Sus scrofa RAB13, Uncharacterized protein

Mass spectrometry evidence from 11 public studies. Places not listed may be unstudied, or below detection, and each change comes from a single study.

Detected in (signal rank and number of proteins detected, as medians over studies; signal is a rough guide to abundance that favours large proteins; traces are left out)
• lung	rank 98 of 6100 (1 study)
• cecum	rank 600 of 3500 (1 study)
• stomach pylorus	rank 780 of 3000 (1 study)
• stomach fundus	rank 760 of 2400 (1 study)
• proximal colon	rank 960 of 3500 (1 study)
• duodenum	rank 1300 of 3500 (1 study)
• granulosa cells	rank 1400 of 4300 (1 study)
• liver	rank 1800 of 5600 (1 study)
• jejunum	rank 1500 of 3500 (1 study)
• distal colon	rank 1700 of 3200 (1 study)
• pancreatic ductal organoids	rank 3200 of 8300 (1 study)
• anterior pituitary cells	rank 3100 of 6400 (1 study)
• pancreas	rank 3200 of 6500 (2 studies, 2600 to 3900)
• endometrium	rank 3000 of 5100 (1 study)
• pituitary gland	rank 4200 of 6400 (1 study)

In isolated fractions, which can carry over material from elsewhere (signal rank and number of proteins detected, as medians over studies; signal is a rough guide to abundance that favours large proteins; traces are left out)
• gastric parietal cells, tubulovesicles	rank 440 of 2400 (1 study)